**SAUSA300_2503 Secretory antigen SsaA, Staphylococcus aureus**

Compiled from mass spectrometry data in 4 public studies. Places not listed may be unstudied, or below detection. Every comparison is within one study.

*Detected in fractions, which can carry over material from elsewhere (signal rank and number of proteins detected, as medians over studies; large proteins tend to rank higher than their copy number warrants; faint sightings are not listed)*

• cultured cells, culture medium; no. 410 of 1400 (1 study)

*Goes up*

• growth in milk vs growth on bovine serum — Staphylococcus aureus JE2 (MRSA) cultures grown on agar — 16-fold (n=5)

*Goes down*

• 6 µM L15 (5 h) vs DMSO — Staphylococcus aureus USA300 Lac (JE2) cells — 13-fold (n=4)
• 6 h vs 3 h of growth — secreted proteins from Staphylococcus aureus USA300 LAC cultures grown in TSB — 4.2-fold (n=4)
• 16 h vs 3 h of growth — secreted proteins from Staphylococcus aureus USA300 LAC cultures grown in TSB — quantified only in 3 h (n=4)
• growth on bovine serum vs growth on BHI — Staphylococcus aureus JE2 (MRSA) cultures grown on agar — 17-fold (n=5)

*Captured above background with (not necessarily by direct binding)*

• probe Cl-PM-P1 10 µM vs DMSO — probe-labelled Staphylococcus aureus USA300 cells, avidin pull-down — quantified only in Cl-P1 10 µM (n=4)